## Protein abundance in vehicle-treated human HCT116 cells carrying degron-tagged SPATA5L1 (6 h) (rows 1–340 of 6128)

This sample comes from HCT116 colorectal cancer cells whose SPATA5L1 gene carries an FKBP12F36V degron tag, so that the degrader dTAG-V1 can remove the protein rapidly. SPATA5L1 is one of the four members of the 55LCC complex, an ATPase machine implicated in producing mature ribosomes. The cells shown here received only DMSO for 6 hours.

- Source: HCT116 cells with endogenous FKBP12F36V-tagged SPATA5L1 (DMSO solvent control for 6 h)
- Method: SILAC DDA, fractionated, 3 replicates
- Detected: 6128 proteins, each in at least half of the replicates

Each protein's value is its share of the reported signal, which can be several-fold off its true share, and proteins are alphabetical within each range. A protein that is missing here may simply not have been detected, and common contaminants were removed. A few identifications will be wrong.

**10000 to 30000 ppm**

- ACTG1

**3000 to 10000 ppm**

- AHNAK
- ALDOA
- ANXA2
- EEF1A1/EEF1A1P5
- EEF2
- ENO1
- EZR
- FASN
- FLNA
- FLNB
- GAPDH
- H2BC4
- H3C1/H3C15/H3-4
- H4C1
- HNRNPA2B1
- HNRNPM
- HSP90AB1
- HSPA5
- HSPA8
- HSPD1
- HSPE1
- KRT18
- KRT19
- KRT8
- LDHA
- LMNA
- LRPPRC
- MDH2
- MYH9
- NCL
- NPM1
- PKM
- PLEC
- PRDX1
- PRKDC
- TKT
- TUBA1C
- TUBB2A/TUBB2B
- TUFM

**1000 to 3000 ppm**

- AARS1
- ACLY
- ACTBL2
- ACTN1
- ACTN4
- AKAP12
- ANXA1
- ANXA5
- ANXA6
- ATIC
- ATP1A1
- ATP5F1A
- ATP5F1B
- CALM3/CALM2/CALM1
- CALR
- CCT2
- CCT3
- CCT4
- CCT5
- CCT6A
- CCT7
- CCT8
- CFL1
- CKB
- CLTC
- CPOX
- CSE1L
- DDX21
- DDX39B
- DDX3X
- DDX5
- DHX15
- DHX9
- DYNC1H1
- EEF1G
- EIF3A
- EIF5A/EIF5AL1
- EPRS1
- FBL
- FKBP4
- FLNC
- FSCN1
- GANAB
- GARS1
- GART
- GCN1
- GLO1
- H1-2
- H2AX
- H2AZ2/H2AZ1
- HADHA
- HMGB1
- HMGN3
- HNRNPA0
- HNRNPA1
- HNRNPA3
- HNRNPD
- HNRNPK
- HNRNPR
- HNRNPU
- HSP90AA1
- HSP90B1
- HSPA1B/HSPA1A
- HSPA4
- HSPA9
- HYOU1
- ILF3
- IMMT
- IMPDH2
- IQGAP1
- KHSRP
- KPNB1
- LDHB
- LGALS1
- LMNB1
- LMNB2
- LONP1
- MAP4
- MATR3
- MIF
- MTAP
- MTHFD1
- NME2
- NONO
- NOP56
- P4HB
- PA2G4
- PABPC1/PABPC3
- PAICS
- PARK7
- PARP1
- PCNA
- PDIA3
- PDIA4
- PGK1
- PHB1
- PPIA
- PPIB
- PPP2R1A
- PRDX2
- PRDX6
- PSMD2
- PTMA
- PYCR1
- RARS1
- RPL10
- RPL10A
- RPL12
- RPL18
- RPL19
- RPL3
- RPL4
- RPL5
- RPL6
- RPLP0/RPLP0P6
- RPS10-NUDT3
- RPS13
- RPS2
- RPS20
- RPS3A
- RPS4X
- RPS9
- RPSA
- RUVBL1
- RUVBL2
- S100A6
- SERBP1
- SFN
- SFPQ
- SHMT2
- SLC25A6
- SNRNP200
- SPTAN1
- SPTBN1
- STIP1
- TLN1
- TOP1
- TPI1
- TPM3
- TPR
- TRIM28
- TUBB4B
- UBA1
- VARS1
- VCL
- VCP
- VDAC1
- XRCC5
- XRCC6
- YWHAE
- YWHAZ

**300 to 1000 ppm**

- ABHD10
- ACADVL
- ACAT1
- AHCY
- ALDH18A1
- ANP32A
- APRT
- ASNS
- ATAD3A
- ATP2A2
- C1QBP
- CAND1
- CANX
- CAP1
- CBX3
- CD44
- COPB1
- CROCC
- CS
- CTNNA1
- DARS1
- DBN1
- DDB1
- DDX46
- DLD
- EFTUD2
- EIF3B
- EIF4A1
- EIF4G1
- EIF5B
- EPPK1
- ETFA
- ETFB
- FABP5
- G3BP1
- G6PD
- GDI2
- GLUD1
- GOT2
- GPI
- GRPEL1
- GSTP1
- H2BC21
- HADHB
- HMGB2
- HNRNPC
- HNRNPF
- HNRNPH1
- HNRNPL
- HSPB1
- HSPH1
- IGF2BP3
- ILF2
- IPO5
- KARS1
- LTA4H
- MCM3
- MCM4
- MCM5
- MCM6
- MCM7
- MSN
- MYBBP1A
- NASP
- NOLC1
- NOP58
- NPEPPS
- NUDC
- NUMA1
- PABPC4
- PDCD11
- PDCD6IP
- PDIA6
- PFKP
- PFN1
- PGAM1
- PGD
- PHB2
- PHGDH
- POR
- PPA1
- PRPF8
- PSAP
- PSAT1
- PSMA1
- PSMA7
- PSMC1
- PSMC2
- PSMC5
- PSMD1
- PSMD11
- PTBP1
- PUF60
- PYGL
- RAB1A
- RAD23B
- RAN
- RANBP2
- RANGAP1
- RBMX
- RPL11
- RPL13
- RPL13A
- RPL15
- RPL17
- RPL23A
- RPL24
- RPL26
- RPL28
- RPL32
- RPL7
- RPL7A
- RPL8
- RPLP2
- RPN1
- RPS11
- RPS17
- RPS18
- RPS19
- RPS27A
- RPS3
- RPS6
- RRBP1
- RRP12
- RSL1D1
- S100A4
- SAFB
- SEPTIN9
- SERPINH1
- SET/SETSIP
- SF3A1
- SF3B1
- SF3B2
- SLC3A2
- SRRM2
- SRSF1
- SRSF2
- SSRP1
- ST13/ST13P5/ST13P4
- SYNCRIP
- TALDO1
- TCP1
- TPT1
- TRAP1
- TUBB6
- UQCRC1
- VDAC2
- WDR1
- YWHAG

Actin, keratins 8 and 18, HSP90 and the large scaffold protein AHNAK head the list. Glycolytic enzymes, translation factors and nucleolar proteins such as nucleolin and nucleophosmin are also prominent, as expected for rapidly dividing epithelial cancer cells.